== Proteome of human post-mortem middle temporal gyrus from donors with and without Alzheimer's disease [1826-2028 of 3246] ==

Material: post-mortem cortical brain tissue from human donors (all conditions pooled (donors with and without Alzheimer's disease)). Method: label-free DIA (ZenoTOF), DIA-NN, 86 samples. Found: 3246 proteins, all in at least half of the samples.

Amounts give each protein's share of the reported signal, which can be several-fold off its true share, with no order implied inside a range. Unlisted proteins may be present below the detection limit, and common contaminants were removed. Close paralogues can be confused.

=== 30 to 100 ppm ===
symbol	name
AASDHPPT	L-aminoadipate-semialdehyde dehydrogenase-phosphopantetheinyl transferase
ACSL3	Fatty acid CoA ligase Acsl3
ACTR10	Actin-related protein 10
AGT	Angiotensinogen
AIMP1	Aminoacyl tRNA synthase complex-interacting multifunctional protein 1
AK2	Adenylate kinase 2, mitochondrial
ALCAM	CD166 antigen
ALDH1A1	Aldehyde dehydrogenase 1A1
ANKMY2	Ankyrin repeat and MYND domain-containing protein 2
AP1G1	AP-1 complex subunit gamma-1
AP3S1	AP-3 complex subunit sigma-1
ARRB1	Beta-arrestin-1
ASMTL	Probable bifunctional dTTP/UTP pyrophosphatase/methyltransferase protein
ASTN1	Astrotactin-1
ATAT1	Alpha-tubulin N-acetyltransferase 1
BCAS3	BCAS3 microtubule associated cell migration factor
BOLA2	BolA-like protein 2
BPHL	Serine hydrolase BPHL
BPNT1	3'(2'),5'-bisphosphate nucleotidase 1
C2CD4C	C2 calcium-dependent domain-containing protein 4C
CACNA2D2	Voltage-dependent calcium channel subunit alpha-2/delta-2
CAPG	Macrophage-capping protein
CARS1	Cysteine--tRNA ligase, cytoplasmic
CBR3	Carbonyl reductase [NADPH] 3
CCDC177	Coiled-coil domain-containing protein 177
CD44	CD44 antigen
CDK18	Cyclin-dependent kinase 18
CHMP5	Charged multivesicular body protein 5
CHORDC1	Cysteine and histidine-rich domain-containing protein 1
CLSTN1	Calsyntenin-1
CNTNAP2	Contactin-associated protein-like 2
COQ6	Ubiquinone biosynthesis monooxygenase COQ6, mitochondrial
COX6B1	Cytochrome c oxidase subunit 6B1
CPLX1	Complexin-1
CPNE1	Copine-1
CRACDL	CRACD-like protein
CTPS1	CTP synthase 1
CTSB	Cathepsin B
CUL1	Cullin-1
D2HGDH	D-2-hydroxyglutarate dehydrogenase, mitochondrial
DARS2	Aspartate--tRNA ligase, mitochondrial
DCUN1D1	DCN1-like protein 1
DDX19A	ATP-dependent RNA helicase DDX19A
DGKB	Diacylglycerol kinase beta
DIP2B	Disco-interacting protein 2 homolog B
DIP2C	Disco-interacting protein 2 homolog C
DMD	Dystrophin
DNM2	Dynamin-2
DOCK3	Dedicator of cytokinesis protein 3
EHD2	EH domain-containing protein 2
EIF3B	Eukaryotic translation initiation factor 3 subunit B
EIF3CL	Eukaryotic translation initiation factor 3 subunit C-like protein
EIF3G	Eukaryotic translation initiation factor 3 subunit G
EIF4G2	Eukaryotic translation initiation factor 4 gamma 2
EMC2	ER membrane protein complex subunit 2
EML2	Echinoderm microtubule-associated protein-like 2
EPHA4	Ephrin type-A receptor 4
ERLEC1	Endoplasmic reticulum lectin 1
ETF1	Eukaryotic peptide chain release factor subunit 1
EXOC1	Exocyst complex component 1
EXOC3	Exocyst complex component 3
FAHD2A	Oxaloacetate tautomerase FAHD2A, mitochondrial
FARP1	FERM, ARHGEF and pleckstrin domain-containing protein 1
FKBP8	Peptidyl-prolyl cis-trans isomerase FKBP8
FUBP1	Far upstream element-binding protein 1
GAPVD1	GTPase-activating protein and VPS9 domain-containing protein 1
GATM	Glycine amidinotransferase, mitochondrial
GCSH	Glycine cleavage system H protein, mitochondrial
GJA1	Gap junction alpha-1 protein
GLRX3	Glutaredoxin-3
GNAI3	Guanine nucleotide-binding protein G(i) subunit alpha-3
GPRIN1	G protein-regulated inducer of neurite outgrowth 1
GRSF1	G-rich sequence factor 1
HDAC11	Histone deacetylase 11
HDLBP	Vigilin
HIP1R	Huntingtin-interacting protein 1-related protein
HRAS	GTPase HRas
HUWE1	E3 ubiquitin-protein ligase HUWE1
IAH1	Isoamyl acetate-hydrolyzing esterase 1 homolog
INPP1	Inositol polyphosphate 1-phosphatase
IQGAP1	Ras GTPase-activating-like protein IQGAP1
ISCA2	Iron-sulfur cluster assembly 2 homolog, mitochondrial
KCNA2	Potassium voltage-gated channel subfamily A member 2
KHSRP	Far upstream element-binding protein 2
KIF5B	Kinesin-1 heavy chain
KTN1	Kinectin
LAMP1	Lysosome-associated membrane glycoprotein 1
LAMTOR1	Ragulator complex protein LAMTOR1
LAMTOR3	Ragulator complex protein LAMTOR3
LGALS3BP	Galectin-3-binding protein
LIMCH1	LIM and calponin homology domains-containing protein 1
LRRC59	Leucine-rich repeat-containing protein 59
LSM12	Protein LSM12
LYPLA2	Acyl-protein thioesterase 2
MAPK9	Mitogen-activated protein kinase 9
MCCC1	Methylcrotonoyl-CoA carboxylase subunit alpha, mitochondrial
MGST3	Glutathione S-transferase 3, mitochondrial
Mgu	Uroporphyrinogen-III synthase
MICAL3	[F-actin]-monooxygenase MICAL3
MLLT11	Protein AF1q
MMUT	Methylmalonyl-CoA mutase, mitochondrial
MOB4	MOB-like protein phocein
MTCH2	Mitochondrial carrier homolog 2
MYH14	Myosin-14
MYLK	Myosin light chain kinase, smooth muscle
MYO6	Unconventional myosin-VI
NAE1	NEDD8-activating enzyme E1 regulatory subunit
NDUFAF3	NADH dehydrogenase [ubiquinone] 1 alpha subcomplex assembly factor 3
NDUFB5	NADH dehydrogenase [ubiquinone] 1 beta subcomplex subunit 5, mitochondrial
NGEF	Ephexin-1
NLN	Neurolysin, mitochondrial
NPLOC4	Nuclear protein localization protein 4 homolog
NT5C	5'(3')-deoxyribonucleotidase, cytosolic type
NUDCD3	NudC domain-containing protein 3
NUDT2	Bis(5'-nucleosyl)-tetraphosphatase [asymmetrical]
OGN	Mimecan
OSBPL1A	Oxysterol-binding protein-related protein 1
OTUD6B	Deubiquitinase OTUD6B
PAK3	Serine/threonine-protein kinase PAK 3
PDCD5	Programmed cell death protein 5
PDE1C	Dual specificity calcium/calmodulin-dependent 3',5'-cyclic nucleotide phosphodiesterase 1C
PDK2	[Pyruvate dehydrogenase (acetyl-transferring)] kinase isozyme 2, mitochondrial
PEX5L	PEX5-related protein
PFDN4	Prefoldin subunit 4
PKP4	Plakophilin-4
PLCD3	1-phosphatidylinositol 4,5-bisphosphate phosphodiesterase delta-3
PLXNA1	Plexin-A1
PMPCA	Mitochondrial-processing peptidase subunit alpha
PPFIA2	Liprin-alpha-2
PPP2R5A	Serine/threonine-protein phosphatase 2A 56 kDa regulatory subunit alpha isoform
PPP5C	Serine/threonine-protein phosphatase 5
PRELP	Prolargin
PRKAG1	5'-AMP-activated protein kinase subunit gamma-1
PRMT5	Protein arginine N-methyltransferase 5
PRR36	Proline-rich protein 36
PSMD9	26S proteasome non-ATPase regulatory subunit 9
PTBP2	Polypyrimidine tract-binding protein 2
PTEN	Phosphatidylinositol 3,4,5-trisphosphate 3-phosphatase and dual-specificity protein phosphatase PTEN
PTGR3	Prostaglandin reductase 3
PTPRD	Receptor-type tyrosine-protein phosphatase delta
RAB21	Ras-related protein Rab-21
RAB24	Ras-related protein Rab-24
RABGGTA	Geranylgeranyl transferase type-2 subunit alpha
RABL6	Rab-like protein 6
RAE1	mRNA export factor RAE1
RBM39	RNA-binding protein 39
RBP1	Retinol-binding protein 1
RDX	Radixin
RIMS1	Regulating synaptic membrane exocytosis protein 1
RIMS3	Regulating synaptic membrane exocytosis protein 3
RTN4RL2	Reticulon-4 receptor-like 2
RUNDC3A	RUN domain-containing protein 3A
SAA1	Serum amyloid A-1 protein
SAE1	SUMO-activating enzyme subunit 1
SCAMP1	Secretory carrier-associated membrane protein 1
SCFD1	Sec1 family domain-containing protein 1
SELENBP1	Methanethiol oxidase
SERPINE2	Glia-derived nexin
SH3BGRL	Adapter SH3BGRL
SHFL	Shiftless antiviral inhibitor of ribosomal frameshifting protein
SHMT2	Serine hydroxymethyltransferase, mitochondrial
SLC6A17	Sodium-dependent neutral amino acid transporter SLC6A17
SNAP29	Synaptosomal-associated protein 29
SNX27	Sorting nexin-27
SORD	Sorbitol dehydrogenase
SPTB	Spectrin beta chain, erythrocytic
SRGAP2	SLIT-ROBO Rho GTPase-activating protein 2
STK39	STE20/SPS1-related proline-alanine-rich protein kinase
STRN	Striatin
SULT4A1	Sulfotransferase 4A1
SYNE1	Nesprin-1
TAB1	TGF-beta-activated kinase 1 and MAP3K7-binding protein 1
TACC1	Transforming acidic coiled-coil-containing protein 1
TANGO2	Transport and Golgi organization protein 2 homolog
TAOK1	Serine/threonine-protein kinase TAO1
TDRKH	Tudor and KH domain-containing protein
THNSL1	Threonine synthase-like 1
THOP1	Thimet oligopeptidase
TJP1	Tight junction protein 1
TMSB10	Thymosin beta-10
TNPO1	Transportin-1
TOMM22	Mitochondrial import receptor subunit TOM22 homolog
TRAPPC2L	Trafficking protein particle complex subunit 2-like protein
TRAPPC4	Trafficking protein particle complex subunit 4
TRAPPC6B	Trafficking protein particle complex subunit 6B
TRAPPC9	Trafficking protein particle complex subunit 9
TSG101	Tumor susceptibility gene 101 protein
TSR2	Pre-rRNA-processing protein TSR2 homolog
TSTD1	Thiosulfate:glutathione sulfurtransferase
TTC1	Tetratricopeptide repeat protein 1
TWF1	Twinfilin-1
UBL5	Ubiquitin-like protein 5
UCHL5	Ubiquitin carboxyl-terminal hydrolase isozyme L5
USP9X	Ubiquitin carboxyl-terminal hydrolase 9X
VAMP1	Vesicle-associated membrane protein 1
VPS16	Vacuolar protein sorting-associated protein 16 homolog
VPS18	Vacuolar protein sorting-associated protein 18 homolog
VPS36	Vacuolar protein-sorting-associated protein 36
VPS51	Vacuolar protein sorting-associated protein 51 homolog
WDR77	Methylosome protein WDR77
WDR82	WD repeat-containing protein 82
WIPF2	WAS/WASL-interacting protein family member 2
XPO7	Exportin-7